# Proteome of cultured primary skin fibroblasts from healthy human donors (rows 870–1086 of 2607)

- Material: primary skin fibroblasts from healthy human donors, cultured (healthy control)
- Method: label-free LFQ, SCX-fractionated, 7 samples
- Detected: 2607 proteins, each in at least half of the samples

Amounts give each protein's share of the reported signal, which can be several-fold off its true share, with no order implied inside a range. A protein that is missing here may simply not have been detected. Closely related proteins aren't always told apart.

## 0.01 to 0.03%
gene	description
ABCE1	ATP-binding cassette sub-family E member 1
ACAA1	3-ketoacyl-CoA thiolase, peroxisomal
ADD3	Gamma-adducin
ADPRS	ADP-ribosylhydrolase ARH3
ADRM1	Proteasomal ubiquitin receptor ADRM1
AGPS	Alkyldihydroxyacetonephosphate synthase, peroxisomal
AIDA	Axin interactor, dorsalization-associated protein
AKAP9	A-kinase anchor protein 9
ANKRD13A	Ankyrin repeat domain-containing protein 13A
ANP32E	Acidic leucine-rich nuclear phosphoprotein 32 family member E
APEX1	DNA repair nuclease/redox regulator APEX1
ARFGAP3	ADP-ribosylation factor GTPase-activating protein 3
ARMCX1	Armadillo repeat-containing X-linked protein 1
ARMCX3	Armadillo repeat-containing X-linked protein 3
ATP6V1B2	V-type proton ATPase subunit B, brain isoform
ATXN2L	Ataxin-2-like protein
C11orf68	UPF0696 protein C11orf68
C1orf198	Uncharacterized protein C1orf198
CBS	Cystathionine beta-synthase
CD276	CD276 antigen
CDC42	Cell division control protein 42 homolog
CDS2	Phosphatidate cytidylyltransferase 2
CDV3	Protein CDV3 homolog
CEP170	Centrosomal protein of 170 kDa
CEP97	Centrosomal protein of 97 kDa
CHID1	Chitinase domain-containing protein 1
CIRBP	Cold-inducible RNA-binding protein
CLINT1	Clathrin interactor 1
CLIP1	CAP-Gly domain-containing linker protein 1
CLTB	Clathrin light chain B
CPSF7	Cleavage and polyadenylation specificity factor subunit 7
CPT2	Carnitine O-palmitoyltransferase 2, mitochondrial
CRK	Adapter molecule crk
CROCC	Rootletin
CRTAP	Cartilage-associated protein
CRYAB	Alpha-crystallin B chain
CTHRC1	Collagen triple helix repeat-containing protein 1
CTNNA2	Catenin alpha-2
CUL4B	Cullin-4B
CYB5B	Cytochrome b5 type B
DCTN4	Dynactin subunit 4
DDX3X	ATP-dependent RNA helicase DDX3X
DHRS4	Dehydrogenase/reductase SDR family member 4
DHRS7	Dehydrogenase/reductase SDR family member 7
DNAJA2	DnaJ homolog subfamily A member 2
DNAJC13	DnaJ homolog subfamily C member 13
DNPEP	Aspartyl aminopeptidase
DPM1	Dolichol-phosphate mannosyltransferase subunit 1
DPP7	Dipeptidyl peptidase 2
DSP	Desmoplakin
DYNC1LI2	Cytoplasmic dynein 1 light intermediate chain 2
EIF2B5	Translation initiation factor eIF2B subunit epsilon
EIF3H	Eukaryotic translation initiation factor 3 subunit H
EIF4E	Eukaryotic translation initiation factor 4E
EIF4G2	Eukaryotic translation initiation factor 4 gamma 2
ELAVL1	ELAV-like protein 1
ELOB	Elongin-B
EMC1	ER membrane protein complex subunit 1
EMC7	Endoplasmic reticulum membrane protein complex subunit 7
EML4	Echinoderm microtubule-associated protein-like 4
ETHE1	Persulfide dioxygenase ETHE1, mitochondrial
FAF2	FAS-associated factor 2
FAM177A1	Protein FAM177A1
FKBP11	Peptidyl-prolyl cis-trans isomerase FKBP11
FKBP15	FK506-binding protein 15
FKBP2	Peptidyl-prolyl cis-trans isomerase FKBP2
FSTL1	Follistatin-related protein 1
FUBP3	Far upstream element-binding protein 3
GALK1	Galactokinase
GALNT5	Polypeptide N-acetylgalactosaminyltransferase 5
GBA1	Lysosomal acid glucosylceramidase
GET3	ATPase GET3
GLOD4	Glyoxalase domain-containing protein 4
GMPPA	Mannose-1-phosphate guanylyltransferase regulatory subunit alpha
GMPPB	Mannose-1-phosphate guanylyltransferase catalytic subunit beta
GOLGA3	Golgin subfamily A member 3
GOLGA5	Golgin subfamily A member 5
GOLGB1	Golgin subfamily B member 1
GOPC	Golgi-associated PDZ and coiled-coil motif-containing protein
GPX8	Probable glutathione peroxidase 8
GRB2	Growth factor receptor-bound protein 2
GSDME	Gasdermin-E
GSPT1	Eukaryotic peptide chain release factor GTP-binding subunit ERF3A
GSTK1	Glutathione S-transferase kappa 1
GYS1	Glycogen [starch] synthase, muscle
HEBP2	Heme-binding protein 2
HECTD1	E3 ubiquitin-protein ligase HECTD1
HEXB	Beta-hexosaminidase subunit beta
HIBCH	3-hydroxyisobutyryl-CoA hydrolase, mitochondrial
HMGA1	High mobility group protein HMG-I/HMG-Y
HNRNPA3	Heterogeneous nuclear ribonucleoprotein A3
HPRT1	Hypoxanthine-guanine phosphoribosyltransferase
HSD17B10	3-hydroxyacyl-CoA dehydrogenase type-2
HSPB6	Heat shock protein beta-6
HSPB7	Heat shock protein beta-7
IARS2	Isoleucine--tRNA ligase, mitochondrial
IFITM3/IFITM1/IFITM2	Interferon-induced transmembrane protein 3
IKBIP	Inhibitor of nuclear factor kappa-B kinase-interacting protein
IMPDH1	Inosine-5'-monophosphate dehydrogenase 1
IPO9	Importin-9
ITGA5	Integrin alpha-5
IVD	Isovaleryl-CoA dehydrogenase, mitochondrial
KHDRBS1	KH domain-containing, RNA-binding, signal transduction-associated protein 1
KLC1	Kinesin light chain 1
LAMC1	Laminin subunit gamma-1
LMCD1	LIM and cysteine-rich domains protein 1
LNPEP	Leucyl-cystinyl aminopeptidase
LOX	Protein-lysine 6-oxidase
LPP	Lipoma-preferred partner
LRPAP1	Alpha-2-macroglobulin receptor-associated protein
LRRC15	Leucine-rich repeat-containing protein 15
MAN2A1	Alpha-mannosidase 2
MAPRE1	Microtubule-associated protein RP/EB family member 1
MAT2B	Methionine adenosyltransferase 2 subunit beta
MLEC	Malectin
MON2	Protein MON2 homolog
MPZL1	Myelin protein zero-like protein 1
MTAP	S-methyl-5'-thioadenosine phosphorylase
MTHFD1L	Monofunctional C1-tetrahydrofolate synthase, mitochondrial
MXRA7	Matrix-remodeling-associated protein 7
NANS	N-acetylneuraminate-9-phosphate synthase
NCKAP1	Nck-associated protein 1
NDRG3	Protein NDRG3
NDUFS2	NADH dehydrogenase [ubiquinone] iron-sulfur protein 2, mitochondrial
NEDD8	Ubiquitin-like protein NEDD8
NPLOC4	Nuclear protein localization protein 4 homolog
NR3C1	Glucocorticoid receptor
NRBP1	Nuclear receptor-binding protein
NXN	Nucleoredoxin
OAT	Ornithine aminotransferase, mitochondrial
OSBP	Oxysterol-binding protein 1
OSBPL3	Oxysterol-binding protein-related protein 3
PABPN1	Polyadenylate-binding protein 2
PACSIN2	Protein kinase C and casein kinase substrate in neurons protein 2
PARP1	Poly [ADP-ribose] polymerase 1
PARP4	Protein mono-ADP-ribosyltransferase PARP4
PAWR	PRKC apoptosis WT1 regulator protein
PBXIP1	Pre-B-cell leukemia transcription factor-interacting protein 1
PCOLCE	Procollagen C-endopeptidase enhancer 1
PDCD10	Programmed cell death protein 10
PDHA1	Pyruvate dehydrogenase E1 component subunit alpha, somatic form, mitochondrial
PI4KB	Phosphatidylinositol 4-kinase beta
PLAA	Phospholipase A-2-activating protein
PLXNA1	Plexin-A1
PNP	Purine nucleoside phosphorylase
PODXL	Podocalyxin
PPIC	Peptidyl-prolyl cis-trans isomerase C
PPP3R1	Calcineurin subunit B type 1
PPP6C	Serine/threonine-protein phosphatase 6 catalytic subunit
PREP	Prolyl endopeptidase
PRMT5	Protein arginine N-methyltransferase 5
PSMC6	26S proteasome regulatory subunit 10B
PSMD5	26S proteasome non-ATPase regulatory subunit 5
PSME1	Proteasome activator complex subunit 1
PSME2	Proteasome activator complex subunit 2
PTPN11	Tyrosine-protein phosphatase non-receptor type 11
PTX3	Pentraxin-related protein PTX3
PUF60	Poly(U)-binding-splicing factor PUF60
PURA	Transcriptional activator protein Pur-alpha
PYGL	Glycogen phosphorylase, liver form
RAB18	Ras-related protein Rab-18
RAB23	Ras-related protein Rab-23
RAB32	Ras-related protein Rab-32
RAB6A	Ras-related protein Rab-6A
RANBP1	Ran-specific GTPase-activating protein
RANGAP1	Ran GTPase-activating protein 1
RBM39	RNA-binding protein 39
RPL38	Large ribosomal subunit protein eL38
RRAS	Ras-related protein R-Ras
S100A16	Protein S100-A16
SAE1	SUMO-activating enzyme subunit 1
SCARB2	Lysosome membrane protein 2
SEC61B	Protein transport protein Sec61 subunit beta
SEC62	Translocation protein SEC62
SELENBP1	Methanethiol oxidase
SERPINB2	Plasminogen activator inhibitor 2
SETD7	Histone-lysine N-methyltransferase SETD7
SH3BGRL	Adapter SH3BGRL
SH3KBP1	SH3 domain-containing kinase-binding protein 1
SLC25A12	Electrogenic aspartate/glutamate antiporter SLC25A12, mitochondrial
SLC25A24	Mitochondrial adenyl nucleotide antiporter SLC25A24
SMC4	Structural maintenance of chromosomes protein 4
SNX17	Sorting nexin-17
SNX18	Sorting nexin-18
SNX3	Sorting nexin-3
SNX5	Sorting nexin-5
SNX6	Sorting nexin-6
SPART	Spartin
SPTLC1	Serine palmitoyltransferase 1
SRSF6	Serine/arginine-rich splicing factor 6
SSB	Lupus La protein
STAT2	Signal transducer and activator of transcription 2
STAT6	Signal transducer and activator of transcription 6
STAU1	Double-stranded RNA-binding protein Staufen homolog 1
STK24	Serine/threonine-protein kinase 24
STT3B	Dolichyl-diphosphooligosaccharide--protein glycosyltransferase subunit STT3B
SUCLG2	Succinate--CoA ligase [GDP-forming] subunit beta, mitochondrial
SWAP70	Switch-associated protein 70
TARDBP	TAR DNA-binding protein 43
TBCB	Tubulin-folding cofactor B
TGOLN2	Trans-Golgi network integral membrane protein 2
TIMM44	Mitochondrial import inner membrane translocase subunit TIM44
TLN2	Talin-2
TMEM214	Transmembrane protein 214
TMOD3	Tropomodulin-3
TMX1	Thioredoxin-related transmembrane protein 1
TOMM70	Mitochondrial import receptor subunit TOM70
TOR1AIP1	Torsin-1A-interacting protein 1
TRAP1	Heat shock protein 75 kDa, mitochondrial
TRIM28	Transcription intermediary factor 1-beta
UBQLN1	Ubiquilin-1
UBQLN2	Ubiquilin-2
UFM1	Ubiquitin-fold modifier 1
USP9X	Ubiquitin carboxyl-terminal hydrolase 9X
WDFY1	WD repeat and FYVE domain-containing protein 1
WDR44	WD repeat-containing protein 44
WNK1	Serine/threonine-protein kinase WNK1